Pdzd2 – PDZ domain-containing protein 2 in Mus musculus

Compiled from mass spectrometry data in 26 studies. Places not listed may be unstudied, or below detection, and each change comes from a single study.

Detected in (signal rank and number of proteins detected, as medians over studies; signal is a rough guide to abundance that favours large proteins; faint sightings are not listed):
lung; no. 2200 of 6300 (9 studies, middle half 1200 to 3200)
hippocampal neurons; no. 2900 of 8000 (1 study)
cerebral cortex; no. 3600 of 8600 (1 study)
gonadal adipose tissue; no. 3100 of 6400 (1 study)
subcutaneous white adipose tissue; no. 3100 of 6100 (1 study)
brown adipose tissue; no. 2900 of 5300 (1 study)
stomach; no. 3600 of 7100 (1 study)
kidney; no. 4100 of 8200 (2 studies, 3400 to 4900)
glomeruli; no. 4800 of 9700 (1 study)
brain; no. 4600 of 8700 (2 studies, 4600 to 4700)
cortical neurons; no. 4700 of 8600 (1 study)
brain endothelial cells; no. 4800 of 7200 (1 study)
lung fibroblasts; no. 4700 of 7100 (1 study)
liver; no. 5800 of 11000 (1 study)
embryonic stem cells; no. 4900 of 7200 (1 study)
hippocampus; no. 5100 of 7300 (1 study)

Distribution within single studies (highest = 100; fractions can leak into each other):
lung 100, gonadal adipose tissue 34, subcutaneous white adipose tissue 33, kidney 31, down to large intestine 20

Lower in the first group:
4 weeks vs 1 week of age [brain of C57BL/6J mice]: quantified only in 1 week (n=9)

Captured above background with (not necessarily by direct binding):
PSD-targeted TurboID vs no TurboID [streptavidin pull-downs from somatosensory cortex of Sim1-Cre mice (layer 5 PT neurons)]: quantified only in Sim1 PSD (n=2)

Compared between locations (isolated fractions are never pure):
liver vs brain [Mus musculus]: 1.4× lower (n=2)
lung vs liver, ZT7 [Mus musculus nuclear extract]: quantified only in Lung ZT7 (n=3)

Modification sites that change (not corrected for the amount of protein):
S1801 phosphorylation (E9Q1M1): 32 °C vs 37 °C, both in 350 mOsm/l medium [quiescent primary lung fibroblasts from mice, grown to confluence in culture]: 2.4× higher (n=2)
S1818 phosphorylation (E9Q1M1): insulin (100 nM, 10 min) vs no insulin, in control cells [mouse 3T3-L1 adipocytes differentiated in culture]: 12× higher (n=6)
S1818 phosphorylation (E9Q1M1): insulin (100 nM, 10 min) vs no insulin, in dexamethasone-treated cells [mouse 3T3-L1 adipocytes differentiated in culture]: quantified only in dex insulin (n=4)
S1818 phosphorylation (E9Q1M1): insulin (100 nM, 10 min) vs no insulin, in TNF-treated cells [mouse 3T3-L1 adipocytes differentiated in culture]: 7.3× higher (n=4)
S1818 phosphorylation (E9Q1M1): insulin (100 nM, 10 min) vs no insulin, in antimycin A-treated cells [mouse 3T3-L1 adipocytes differentiated in culture]: 5.3× higher (n=4); this study has 3 more such comparisons
S1867 phosphorylation (E9Q1M1): chronic insulin vs untreated, both insulin-stimulated [mouse 3T3-L1 adipocytes differentiated in culture]: 1.6× lower (n=4)
S1867 phosphorylation (E9Q1M1): chronic insulin vs untreated, both unstimulated [mouse 3T3-L1 adipocytes differentiated in culture]: 2.3× lower (n=4)
S1867 phosphorylation (E9Q1M1): dexamethasone vs untreated, both unstimulated [mouse 3T3-L1 adipocytes differentiated in culture]: 1.6× lower (n=4)
S1867 phosphorylation (E9Q1M1): JAK2 V617F vs wild-type JAK2, both untreated [mouse Ba/F3 pro-B cells expressing JAK2]: quantified only in V617F untreated (n=4)
S1867 phosphorylation (E9Q1M1): high KCl (56 mM, 5 min) vs low KCl (5.6 mM, 5 min) [cultured hippocampal neurons from mouse embryos (DIV21)]: 1.5× lower (n=4)
S1932 phosphorylation (E9Q1M1): high KCl (56 mM, 5 min) vs low KCl (5.6 mM, 5 min) [cultured hippocampal neurons from mouse embryos (DIV21)]: 2.2× lower (n=4)
S1985 phosphorylation (E9Q1M1): chronic insulin vs untreated, both insulin-stimulated [mouse 3T3-L1 adipocytes differentiated in culture]: 1.9× lower (n=4)
S1985 phosphorylation (E9Q1M1): dexamethasone vs untreated, both unstimulated [mouse 3T3-L1 adipocytes differentiated in culture]: 2× lower (n=4)
S1985 phosphorylation (E9Q1M1): JAK2 V617F vs wild-type JAK2, both untreated [mouse Ba/F3 pro-B cells expressing JAK2]: quantified only in V617F untreated (n=4)
S1985 phosphorylation (E9Q1M1): HBSS starvation (1 h) vs fed DMEM, in ULK1-re-expressing cells [ULK1/ULK2 double knockout mouse embryonic fibroblasts]: 1.8× lower (n=5)
S2193 phosphorylation (E9Q1M1): chronic insulin vs untreated, both insulin-stimulated [mouse 3T3-L1 adipocytes differentiated in culture]: 3.8× lower (n=4)
S2195 phosphorylation (E9Q1M1): insulin (100 nM, 10 min) vs no insulin, in MPQ-treated cells [mouse 3T3-L1 adipocytes differentiated in culture]: 9.3× higher (n=4)
S2195 phosphorylation (E9Q1M1): chronic insulin vs untreated, both insulin-stimulated [mouse 3T3-L1 adipocytes differentiated in culture]: 7.1× lower (n=4)
S2288 phosphorylation (E9Q1M1): chronic insulin vs untreated, both insulin-stimulated [mouse 3T3-L1 adipocytes differentiated in culture]: 2× lower (n=4)
S2288 phosphorylation (E9Q1M1): JAK2 V617F vs wild-type JAK2, both untreated [mouse Ba/F3 pro-B cells expressing JAK2]: quantified only in V617F untreated (n=4)
S2288 phosphorylation (E9Q1M1): Ybx1 shRNA knockdown vs non-targeting shRNA [mouse Ba/F3 pro-B cells expressing JAK2 V617F]: 1.9× lower (n=4)
S2349 phosphorylation (E9Q1M1): dexamethasone vs untreated, both unstimulated [mouse 3T3-L1 adipocytes differentiated in culture]: 5.5× lower (n=4)
S2363 phosphorylation (E9Q1M1): BCNU and auranofin (2 h) vs untreated, both without insulin [3T3-L1 adipocytes differentiated in culture from fibroblasts]: 2× higher (n=4)
S2404 phosphorylation (E9Q1M1): insulin (100 nM, 10 min) vs no insulin, in control cells [mouse 3T3-L1 adipocytes differentiated in culture]: 1.9× higher (n=6)
S2404 phosphorylation (E9Q1M1): dexamethasone vs untreated, both insulin-stimulated [mouse 3T3-L1 adipocytes differentiated in culture]: 2.5× lower (n=4)
S2404 phosphorylation (E9Q1M1): TNF vs untreated, both insulin-stimulated [mouse 3T3-L1 adipocytes differentiated in culture]: 1.6× lower (n=4)
S2433 phosphorylation (E9Q1M1): chronic insulin vs untreated, both insulin-stimulated [mouse 3T3-L1 adipocytes differentiated in culture]: 2.5× lower (n=4)
S2469 phosphorylation (E9Q1M1): high KCl (56 mM, 5 min) vs low KCl (5.6 mM, 5 min) [cultured hippocampal neurons from mouse embryos (DIV21)]: 2.8× lower (n=4)
S2508 phosphorylation (E9Q1M1): high KCl (56 mM, 5 min) vs low KCl (5.6 mM, 5 min) [cultured hippocampal neurons from mouse embryos (DIV21)]: 1.6× lower (n=4)
S923 phosphorylation (E9Q1M1): chronic insulin vs untreated, both insulin-stimulated [mouse 3T3-L1 adipocytes differentiated in culture]: 2× lower (n=4)
S923 phosphorylation (E9Q1M1): TNF vs untreated, both insulin-stimulated [mouse 3T3-L1 adipocytes differentiated in culture]: 1.7× lower (n=4)
S923 phosphorylation (E9Q1M1): antimycin A vs untreated, both insulin-stimulated [mouse 3T3-L1 adipocytes differentiated in culture]: 1.9× lower (n=4)
S923 phosphorylation (E9Q1M1): antimycin A vs untreated, both unstimulated [mouse 3T3-L1 adipocytes differentiated in culture]: 2.9× lower (n=4)
S947 phosphorylation (E9Q1M1): chronic insulin vs untreated, both insulin-stimulated [mouse 3T3-L1 adipocytes differentiated in culture]: 1.8× lower (n=4)
S951 phosphorylation (E9Q1M1): insulin (100 nM, 10 min) vs no insulin, in control cells [mouse 3T3-L1 adipocytes differentiated in culture]: 3.4× lower (n=6)